# Protein ERP4 (ERP4), Saccharomyces cerevisiae

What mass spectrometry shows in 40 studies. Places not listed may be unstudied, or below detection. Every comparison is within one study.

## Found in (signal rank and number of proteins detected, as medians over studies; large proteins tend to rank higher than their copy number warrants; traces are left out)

cultured cells; #1400 of 3800 (33 studies, middle half 1100 to 1800)
meiotic cells; #1300 of 2600 (1 study)

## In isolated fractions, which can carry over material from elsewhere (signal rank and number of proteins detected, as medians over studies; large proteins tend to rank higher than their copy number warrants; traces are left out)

cultured cells, 6,000 g pellet; #350 of 4000 (1 study)
cultured cells, 12,000 g pellet; #440 of 3600 (1 study)
cultured cells, vacuolar membrane; #410 of 2600 (1 study)
cultured cells, 1,000 g pellet; #510 of 3900 (1 study)
cultured cells, 3,000 g pellet; #520 of 3900 (1 study)
cultured cells, 24,000 g pellet; #550 of 3400 (1 study)
cultured cells, ER membranes, Rtn1 immunoisolation; #440 of 1600 (1 study)
cultured cells, mitochondria; #990 of 4100 (1 study)

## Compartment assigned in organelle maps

endoplasmic reticulum; yeast cells

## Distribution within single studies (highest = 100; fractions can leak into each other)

fractions of cultured cells: ER membranes, Rtn1 immunoisolation 100, carbonate-washed membranes 22, crude membranes 9, whole 3
fractions of cultured cells: 6,000 g pellet 100, 3,000 g pellet 75, 1,000 g pellet 66, 12,000 g pellet 58, down to 78,000 g pellet 15

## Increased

ethanol vs glucose as carbon source, wild type, in Saccharomyces cerevisiae cells: 1.9x (n=4)

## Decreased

Zeocin vs untreated, in wild-type cells, in chromatin fraction of alpha-factor G1-arrested Saccharomyces cerevisiae cells: 1.5x (n=3)
Hsf1 depletion with Msn2/Msn4 deletion vs wild type, at 37 °C for 60 min, in Saccharomyces cerevisiae cells: 2.1x (n=3)
desiccated and rehydrated soluble fraction vs total lysate, in clarified lysate of Saccharomyces cerevisiae BY4742 cells from log-phase culture: 2.5x (n=3)

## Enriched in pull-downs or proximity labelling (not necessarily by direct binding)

Phb2-FLAG pull-down vs untagged wild-type control, LDS elution, in anti-FLAG pull-downs from lysed mitochondria of Saccharomyces cerevisiae: 4.8x (n=3)